**Human BT-474 breast cancer cells: intracellular metabolites after 1 uM Fasnall versus vehicle**

BT-474 breast cancer cells were exposed to 1 uM Fasnall or DMSO vehicle for 24 hours. Intracellular metabolites were then profiled by targeted HILIC LC-MS/MS in positive mode. Fasnall was first described as a fatty acid synthase inhibitor, but it acts as an inhibitor of mitochondrial Complex I, the enzyme that oxidizes NADH.

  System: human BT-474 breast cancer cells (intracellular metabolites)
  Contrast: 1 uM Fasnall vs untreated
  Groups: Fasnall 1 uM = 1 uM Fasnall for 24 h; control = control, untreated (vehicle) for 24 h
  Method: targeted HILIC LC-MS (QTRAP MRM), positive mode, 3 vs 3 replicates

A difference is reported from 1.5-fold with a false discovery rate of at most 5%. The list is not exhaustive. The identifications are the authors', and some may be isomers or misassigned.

Of 92 compounds tested, 10 were higher and 1 lower in “Fasnall 1 uM” than in “control”.

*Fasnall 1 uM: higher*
Hypoxanthine: 12-fold, 3/3 agree; Acetylcholine: 6.5-fold, 3/3 agree; NADH: 3.3-fold, 3/3 agree; beta-Alanine: 2.3-fold, 3/3 agree; Thymidine: 2.2-fold, 3/3 agree; GABA: 2.1-fold, 3/3 agree; N-Acetylmethionine: 2.1-fold, 3/3 agree; Proline: 1.8-fold, 3/3 agree; Lysine: 1.7-fold, 3/3 agree; Kynurenic acid: 1.6-fold, 3/3 agree.

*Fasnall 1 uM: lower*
CAR 5:0: 1.6-fold, 3/3 agree.

Even at this low dose, NADH and hypoxanthine rise, which fits reduced Complex I activity and stress on purine metabolism.